2-Propylglutaric acid

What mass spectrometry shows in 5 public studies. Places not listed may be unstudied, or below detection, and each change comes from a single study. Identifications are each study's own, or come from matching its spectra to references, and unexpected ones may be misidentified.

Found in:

- fruit (Eriobotrya japonica) — 1 study
- jejunum lumen (Homo sapiens) — 1 study
- intestinal lumen (Homo sapiens) — 1 study
- stool (Homo sapiens) — 1 study
- podocytes (Mus musculus) — 1 study
- fruit (Prunus armeniaca) — 1 study